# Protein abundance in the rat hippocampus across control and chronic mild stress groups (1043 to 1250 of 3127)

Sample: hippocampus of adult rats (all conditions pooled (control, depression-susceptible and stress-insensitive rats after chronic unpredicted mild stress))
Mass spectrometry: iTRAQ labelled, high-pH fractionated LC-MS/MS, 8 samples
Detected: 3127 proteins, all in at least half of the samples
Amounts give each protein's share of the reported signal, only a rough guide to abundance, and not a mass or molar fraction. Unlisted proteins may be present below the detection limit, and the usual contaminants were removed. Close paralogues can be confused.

C-1-tetrahydrofolate synthase, cytoplasmic (Mthfd1) [P27653]: 0.024%; Protein phosphatase methylesterase 1 (Ppme1) [Q4FZT2]: 0.024%; Ras-related protein Rap-1b (Rap1b) [Q62636]: 0.024%; SPARC-like protein 1 (Sparcl1) [P24054]: 0.024%; Adenylosuccinate lyase (Adsl) [D3ZW08]: 0.024%; Adenylate kinase isoenzyme 5 (Ak5) [M0R7U1]: 0.024%; Synaptic vesicle glycoprotein 2B (Sv2b) [Q63564]: 0.024%; Irgq [A0A0G2K1U9]: 0.024%; Adenosylhomocysteinase (Ahcyl2) [D3ZWL6]: 0.024%; Cytochrome c oxidase subunit 7A2-like, mitochondrial (Cox7a2l) [D3ZYX8]: 0.024%; Catenin alpha-1 (Ctnna1) [Q5U302]: 0.024%; Fibrinogen alpha chain (Fga) [P06399]: 0.024%; Hippocalcin-like protein 4 (Hpcal4) [P35332]: 0.024%; Disco-interacting protein 2 homolog B (Dip2b) [A0A0G2JY22]: 0.024%; Proteasome subunit beta type-6 (Psmb6) [P28073]: 0.024%; Beta-synuclein (Sncb) [Q63754]: 0.024%; Anillin (Anlnl1) [M0R9N8]: 0.024%; Plastin-3 (Pls3) [Q63598]: 0.024%; Leucine-rich repeat LGI family, member 3 (Lgi3) [D3ZN61]: 0.024%; Neutral cholesterol ester hydrolase 1 (Nceh1) [B2GV54]: 0.023%; Methyl-CpG-binding protein 2 (Mecp2) [Q00566]: 0.023%; Glycylpeptide N-tetradecanoyltransferase (Nmt2) [F1M110]: 0.023%; FERM, ARHGEF and pleckstrin domain-containing protein 1 (Farp1) [F1LYQ8]: 0.023%; Heterogeneous nuclear ribonucleoprotein A0 (Hnrnpa0) [F1M3H8]: 0.023%; Rab3 GTPase-activating protein non-catalytic subunit (Rab3gap2) [Q5U1Z0]: 0.023%; 1-acylglycerol-3-phosphate O-acyltransferase 3 (Agpat3) [G3V648]: 0.023%.
Prostaglandin reductase 2 (Ptgr2) [Q5BK81]: 0.023%; Protein kinase C and casein kinase substrate in neurons 2 protein (Pacsin2) [Q9QY17]: 0.023%; Major prion protein (Prnp) [P13852]: 0.023%; Nbea [F1LXU4]: 0.023%; Apoptosis-inducing factor 3 (Aifm3) [D3ZF03]: 0.023%; Heparan sulfate proteoglycan 2 (Hspg2) [F1LTJ5]: 0.023%; Ubiquitin-conjugating enzyme E2K (Ube2k) [D3ZXS8]: 0.023%; Fam49a [B0BN65]: 0.023%; Heterogeneous nuclear ribonucleoprotein A/B (Hnrnpab) [Q9QX80]: 0.023%; Trifunctional purine biosynthetic protein adenosine-3 (Gart) [G3V918]: 0.023%; F-box/LRR-repeat protein 16 (Fbxl16) [Q5MJ12]: 0.023%; PRA1 family protein (Praf2) [A0A0G2JTX2]: 0.023%; Afadin (Afdn) [O35889]: 0.023%; Sorting nexin-2 (Snx2) [B2RYP4]: 0.023%; Protein rogdi homolog (Rogdi) [Q4V7D2]: 0.023%; Protocadherin 1 (Pcdh1) [A0A0G2K6T9]: 0.023%; Mitochondrial import receptor subunit TOM40 homolog (Tomm40) [Q75Q40]: 0.023%; Nucleoprotein TPR (Tpr) [F1MA98]: 0.023%; Cysteine and histidine-rich domain-containing protein 1 (Chordc1) [D4A4T9]: 0.023%; Vesicle-associated membrane protein-associated protein B (Vapb) [Q9Z269]: 0.023%; cAMP-dependent protein kinase catalytic subunit beta (Prkacb) [P68182]: 0.023%; Mitochondrial import receptor subunit TOM34 (Tomm34) [Q3KRD5]: 0.023%; Protein unc-13 homolog A (Unc13a) [Q62768]: 0.023%; ProSAAS (Pcsk1n) [Q9QXU9]: 0.023%; Proteasome subunit beta type-2 (Psmb2) [P40307]: 0.023%; Ig gamma-2A chain C region (Igg-2a) [P20760]: 0.023%.
Histone H3.3 (H3-3b) [P84245]: 0.023%; Adenylate kinase 4, mitochondrial (Ak4) [Q9WUS0]: 0.023%; Guanine nucleotide-binding protein subunit gamma (Gng12) [G3V6P8]: 0.023%; Lymphocyte cytosolic protein 1 (Lcp1) [Q5XI38]: 0.023%; Nicotinamide phosphoribosyltransferase (Nampt) [Q80Z29]: 0.023%; Ndufb6 [D3ZZ21]: 0.023%; Fatty acid-binding protein 5 (Fabp5) [P55053]: 0.023%; Proto-oncogene tyrosine-protein kinase Src (Src) [Q9WUD9]: 0.022%; Hippocalcin-like protein 1 (Hpcal1) [P62749]: 0.022%; Ferritin light chain 1 (Ftl1/Ripor2) [P02793]: 0.022%; Protein kinase C alpha type (Prkca) [P05696]: 0.022%; Proteasome subunit alpha type-2 (Psma2) [P17220]: 0.022%; Very-long-chain 3-oxoacyl-CoA reductase (Hsd17b12) [Q6P7R8]: 0.022%; Transcriptional regulator protein Pur-beta (Purb) [Q68A21]: 0.022%; Engulfment and cell motility 2 (Elmo2) [G3V982]: 0.022%; Echinoderm microtubule-associated protein-like 1 (Eml1) [Q4V8C3]: 0.022%; Voltage-dependent calcium channel subunit alpha-2/delta-2 (Cacna2d2) [Q8CFG6]: 0.022%; Vesicle-trafficking protein SEC22b (Sec22b) [Q4KM74]: 0.022%; Paraspeckle component 1 (Pspc1) [Q4KLH4]: 0.022%; Microtubule-associated protein 1 light chain 3 alpha (Map1lc3a) [Q6XVN8]: 0.022%; Oligodendrocyte-myelin glycoprotein (Omg) [F7EYB9]: 0.022%; Glycerol-3-phosphate dehydrogenase [NAD(+)] (Gpd1l) [D3ZAP9]: 0.022%; Brain acid soluble protein 1 (Basp1) [Q05175]: 0.022%; Hypk [F1M8A5]: 0.022%; Glutathione peroxidase 1 (Gpx1) [P04041]: 0.022%; Farnesyl pyrophosphate synthase (Fdps) [P05369]: 0.022%.
Cystatin-C (Cst3) [P14841]: 0.022%; Isovaleryl-CoA dehydrogenase, mitochondrial (Ivd) [P12007]: 0.022%; Cyclin-G-associated kinase (Gak) [P97874]: 0.022%; Deaminated glutathione amidase (Nit1) [Q7TQ94]: 0.022%; RNA helicase (Dhx9) [D4A9D6]: 0.022%; Small ribosomal subunit protein uS2 (Rpsa) [P38983]: 0.022%; Rho-related GTP-binding protein RhoB (Rhob) [P62747]: 0.022%; Enoyl-CoA delta isomerase 2 (Eci2) [Q5XIC0]: 0.022%; ADP-ribosylation factor 6 (Arf6) [P62332]: 0.022%; Rho guanine nucleotide exchange factor 7 (Arhgef7) [O55043]: 0.022%; Syntaxin-6 (Stx6) [Q63635]: 0.022%; Annexin (Anxa7) [Q6IRJ7]: 0.022%; Phosphoacetylglucosamine mutase (Pgm3) [B2RYN0]: 0.022%; Cell adhesion molecule 1 (Cadm1) [Q6AYP5]: 0.022%; Hepatocyte growth factor-regulated tyrosine kinase substrate (Hgs) [Q9JJ50]: 0.022%; Ferritin heavy chain (Fth1) [P19132]: 0.022%; Lysosomal alpha-glucosidase (Gaa) [M0R544]: 0.022%; RAN GTPase activating protein 1 (Rangap1) [F1MAA5]: 0.022%; Transcription intermediary factor 1-beta (Trim28) [O08629]: 0.022%; NADH dehydrogenase [ubiquinone] 1 beta subcomplex subunit 9 (Ndufb9) [B2RYW3]: 0.022%; Apoptosis-inducing factor 1, mitochondrial (Aifm1) [Q9JM53]: 0.021%; Isoleucine--tRNA ligase, cytoplasmic (Iars1) [F1LS86]: 0.021%; Phosphodiesterase (Pde1a) [A0A0G2JZX9]: 0.021%; RuvB-like 1 (Ruvbl1) [P60123]: 0.021%; Cytoplasmic aconitate hydratase (Aco1) [Q63270]: 0.021%; E3 ubiquitin-protein ligase NEDD4 (Nedd4) [Q62940]: 0.021%.
Fatty acid CoA ligase Acsl3 (Acsl3) [Q63151]: 0.021%; Caskin-1 (Caskin1) [Q8VHK2]: 0.021%; Histone H2A (H2afx) [D3ZXP3]: 0.021%; Sorting nexin-27 (Snx27) [Q8K4V4]: 0.021%; Ras-related protein Rab-6A (Rab6a) [Q9WVB1]: 0.021%; 6-phosphogluconate dehydrogenase, decarboxylating (Pgd) [P85968]: 0.021%; Rap1 GTPase-activating protein (Rap1gap) [F1LV89]: 0.021%; Catenin alpha-2 (Ctnna2) [D4A6H8]: 0.021%; Vesicle-associated membrane protein 1 (Vamp1) [Q63666]: 0.021%; Methylmalonyl-CoA mutase, mitochondrial (Mmut) [D3ZKG1]: 0.021%; inorganic diphosphatase (Ppa2) [D4A830]: 0.021%; Succinate--CoA ligase [GDP-forming] subunit beta, mitochondrial (Suclg2) [F1LPV8]: 0.021%; Dolichyl-diphosphooligosaccharide--protein glycosyltransferase subunit 2 (Rpn2) [P25235]: 0.021%; Phospholipid hydroperoxide glutathione peroxidase (Gpx4) [P36970]: 0.021%; Tropomyosin alpha-1 chain (Tpm1) [P04692]: 0.021%; RNA-binding motif protein, X chromosome (Rbmx) [Q4V898]: 0.021%; Cysteine sulfinic acid decarboxylase (Csad) [Q64611]: 0.021%; DCC-interacting protein 13-beta (Appl2) [B4F779]: 0.021%; Carnitine O-palmitoyltransferase 2, mitochondrial (Cpt2) [P18886]: 0.021%; Proteasome subunit beta type-1 (Psmb1) [P18421]: 0.021%; Mitogen-activated protein kinase 10 (Mapk10) [P49187]: 0.021%; Solute carrier family 2, facilitated glucose transporter member 1 (Slc2a1) [P11167]: 0.021%; Gamma-aminobutyric acid receptor-associated protein-like 2 (Gabarapl2) [P60522]: 0.021%; Actin-binding LIM protein 2 (Ablim2) [Q6KC51]: 0.021%; Tetratricopeptide repeat domain 7B (Ttc7b) [A0A0G2JXJ6]: 0.021%; Leucine--tRNA ligase, cytoplasmic (Lars1) [Q5PPJ6]: 0.021%.
Synaptoporin (Synpr) [P22831]: 0.021%; GrpE protein homolog 1, mitochondrial (Grpel1) [P97576]: 0.021%; Serine/threonine-protein phosphatase 2A 56 kDa regulatory subunit (Ppp2r5d) [F1MAA3]: 0.021%; Coatomer subunit gamma-2 (Copg2) [D4ABY2]: 0.021%; Family with sequence similarity 120 member A (Fam120a) [D4AB03]: 0.021%; Calmodulin-regulated spectrin-associated protein 2 (Camsap2) [D4AEC2]: 0.021%; Peroxiredoxin-like 2A (Prxl2a) [Q6AXX6]: 0.021%; Exportin-2 (Cse1l) [D3ZPR0]: 0.021%; Glutaryl-CoA dehydrogenase, mitochondrial (Gcdh) [D3ZT90]: 0.021%; D-beta-hydroxybutyrate dehydrogenase, mitochondrial (Bdh1) [P29147]: 0.021%; Small ribosomal subunit protein uS12 (Rps23) [P62268]: 0.021%; Cullin 2 (Cul2) [D4A0H4]: 0.021%; Inositol monophosphatase 1 (Impa1) [P97697]: 0.021%; FAS-associated factor 2 (Faf2) [Q5BK32]: 0.021%; Ras-related protein Rab-5A (Rab5a) [M0RC99]: 0.02%; Tight junction protein ZO-1 (Tjp1) [A0A0G2K2P5]: 0.02%; Vacuolar protein sorting-associated protein 52 homolog (Vps52) [O55166]: 0.02%; ADAM metallopeptidase domain 23 (Adam23) [D3ZT36]: 0.02%; Thioredoxin-related transmembrane protein 2 (Tmx2) [Q5XIK2]: 0.02%; Peptidyl-prolyl cis-trans isomerase FKBP4 (Fkbp4) [Q9QVC8]: 0.02%; Serine/threonine-protein phosphatase 2A 56 kDa regulatory subunit (Ppp2r5e) [D3ZHI9]: 0.02%; Elongation factor G, mitochondrial (Gfm1) [Q07803]: 0.02%; Cysteine--tRNA ligase, cytoplasmic (Cars1) [G3V9K0]: 0.02%; Mitogen-activated protein kinase 3 (Mapk3) [P21708]: 0.02%; Dual specificity mitogen-activated protein kinase kinase 4 (Map2k4) [F1LP57]: 0.02%; Tmem65 [F1LQZ0]: 0.02%.
Glutaredoxin-3 (Glrx3) [Q9JLZ1]: 0.02%; BDNF/NT-3 growth factors receptor (Ntrk2) [Q63604]: 0.02%; COP9 signalosome complex subunit 8 (Cops8) [Q6P4Z9]: 0.02%; Sorting and assembly machinery component 50 homolog (Samm50) [Q6AXV4]: 0.02%; Leucine-rich repeat-containing protein 57 (Lrrc57) [Q5FVI3]: 0.02%; Serine/threonine-protein kinase SIK3 (Sik3) [M0RD40]: 0.02%; Alpha-centractin (Actr1a) [P85515]: 0.02%; Cpm [D4A9Q5]: 0.02%; Phosphoglucomutase 2-like 1 (Pgm2l1) [D3Z955]: 0.02%; Protein arginine N-methyltransferase 1 (Prmt1) [Q63009]: 0.02%; Actin-related protein 2/3 complex subunit 3 (Arpc3) [B2GV73]: 0.02%; Mitochondrial potassium channel ATP-binding subunit (Abcb8) [Q5RKI8]: 0.02%; Adaptin ear-binding coat-associated protein 1 (Necap1) [P69682]: 0.02%; Guanine nucleotide-binding protein subunit gamma (Gng3) [G3V8K2]: 0.02%; Large ribosomal subunit protein eL36 (Rpl36) [P39032]: 0.02%; Jouberin (Ahi1) [Q6DTM3]: 0.02%; Elongation factor 1-delta (Eef1d) [Q68FR9]: 0.02%; Peptidyl-prolyl cis-trans isomerase (Pin1) [B0BNL2]: 0.02%; IQ motif and SEC7 domain-containing protein 3 (Iqsec3) [Q76M68]: 0.02%; Cytosolic purine 5'-nucleotidase (Nt5c2) [D3ZMY7]: 0.02%; Endophilin-B1 (Sh3glb1) [Q6AYE2]: 0.02%; Inpp1 [Q5RJK6]: 0.02%; Small ArfGAP 1 (Smap1) [M0RC57]: 0.02%; Nuclease EXOG, mitochondrial (Exog) [D3ZTW9]: 0.02%; IST1 homolog (Ist1) [Q568Z6]: 0.02%; Translin (Tsn) [Q71SY3]: 0.02%.
E3 ubiquitin-protein ligase CHIP (Stub1) [A6HD62]: 0.02%; Monoglyceride lipase (Mgll) [Q8R431]: 0.02%; Far upstream element-binding protein 1 (Fubp1) [Q32PX7]: 0.02%; SEC14-like protein 2 (Sec14l2) [Q99MS0]: 0.02%; Tubulin-specific chaperone A (Tbca) [Q6PEC1]: 0.02%; Glutamate receptor ionotropic, NMDA 1 (Grin1) [P35439]: 0.02%; Voltage-dependent R-type calcium channel subunit alpha-1E (Cacna1e) [Q07652]: 0.019%; mitogen-activated protein kinase kinase (Map2k6) [Q925D6]: 0.019%; Cortactin-binding protein 2 (Cttnbp2) [Q2IBD4]: 0.019%; Erlin-2 (Erlin2) [B5DEH2]: 0.019%; Large ribosomal subunit protein uL1 (Rpl10a) [P62907]: 0.019%; Vacuolar protein sorting-associated protein 51 homolog (Vps51) [F1M4I4]: 0.019%; Glutathione S-transferase kappa 1 (Gstk1) [P24473]: 0.019%; Oxaloacetate tautomerase Fahd2a, mitochondrial (Fahd2a) [B2RYW9]: 0.019%; Neuronal calcium sensor 1 (Ncs1) [P62168]: 0.019%; Histidine--tRNA ligase, cytoplasmic (Hars1) [Q4QQV4]: 0.019%; Transgelin-2 (Tagln2) [Q5XFX0]: 0.019%; Protein disulfide-isomerase A6 (Pdia6) [Q63081]: 0.019%; Neuronal pentraxin-1 (Nptx1) [P47971]: 0.019%; Alpha-1,3/1,6-mannosyltransferase ALG2 (Alg2) [G3V6U3]: 0.019%; 26S proteasome non-ATPase regulatory subunit 6 (Psmd6) [Q6PCT9]: 0.019%; LOC100364190 [F1LTJ9]: 0.019%; Diphosphoinositol polyphosphate phosphohydrolase 1 (Nudt3) [Q566C7]: 0.019%; Endonuclease domain containing 1 (Endod1) [D3ZIP8]: 0.019%; Hepatic and glial cell adhesion molecule (Hepacam) [D3ZEI4]: 0.019%; Centrin 2 (Cetn2) [G3V9W0]: 0.019%.